# ADGRG3, Adhesion G protein-coupled receptor G3 in Homo sapiens

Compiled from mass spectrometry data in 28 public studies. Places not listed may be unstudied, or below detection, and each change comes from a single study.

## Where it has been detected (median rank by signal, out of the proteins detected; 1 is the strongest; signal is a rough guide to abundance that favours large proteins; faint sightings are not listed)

- blood neutrophils; rank 740 of 3500 (10 studies, middle half 550 to 760)
- white blood cells; rank 670 of 2100 (2 studies, 350 to 990)
- neutrophils; rank 850 of 2900 (5 studies, 420 to 1500)
- NB4 cells; rank 1000 of 3800 (1 study)
- bronchoalveolar lavage fluid; rank 1100 of 4600 (1 study)
- low-density neutrophils; rank 980 of 3200 (1 study)
- sputum; rank 1000 of 2600 (1 study)
- vertebra bone marrow; rank 1700 of 5400 (1 study)
- pelvis bone marrow; rank 1800 of 5500 (1 study)
- pelvis; rank 2200 of 5400 (1 study)
- vertebra; rank 2300 of 5700 (1 study)
- thoracic aorta; rank 2600 of 6800 (1 study)
- RS4;11 cells; rank 2900 of 5800 (1 study)
- PL-21 cells; rank 2900 of 5700 (1 study)
- colon; rank 2600 of 4800 (1 study)
- skull; rank 2800 of 5100 (1 study)
- U-937 cells; rank 3200 of 5800 (1 study)
- skull bone marrow; rank 3000 of 4300 (1 study)
- OCI-AML3 cells; rank 3900 of 6000 (1 study)

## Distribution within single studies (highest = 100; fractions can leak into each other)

- Kupffer cells 100
- PL-21 cells 100, RS4;11 cells 99, U-937 cells 76, OCI-AML3 cells 63, down to SKM-1 cells 34

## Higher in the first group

- large extracellular vesicles isolated from blood plasma of healthy adults | 7 days storage vs immediate processing, citrate tube | quantified only in Citrate 7 d (n=3)
- CD34-positive hematopoietic stem cells from mobilized peripheral blood of healthy donors, expanded in vitro | 14 days on 2D polystyrene vs day 0 | 2.3x (n=4)
- CD34-positive hematopoietic stem cells from mobilized peripheral blood of healthy donors, expanded in vitro | 14 days on 3D PDMS scaffolds vs day 0 | 2.5x (n=4)

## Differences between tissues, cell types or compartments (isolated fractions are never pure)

- Homo sapiens | whole adipose tissue vs stromal vascular fraction | quantified only in Stromal vascular fraction (n=7)